**Helicase SKI2W, putative (PF3D7_0909900) in Plasmodium falciparum**

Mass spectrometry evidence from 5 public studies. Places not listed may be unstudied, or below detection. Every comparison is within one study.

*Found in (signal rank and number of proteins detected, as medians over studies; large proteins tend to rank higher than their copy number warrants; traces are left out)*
cultured cells	#1200 of 3800 (2 studies, 820 to 1600)
asexual blood stage (Plasmodium falciparum with Homo sapiens)	#1900 of 5900 (1 study)
gametocytes	#1900 of 4300 (1 study)
cultured cells (Plasmodium falciparum with Homo sapiens)	#1500 of 2600 (1 study)
stage V gametocytes	#1500 of 2300 (1 study)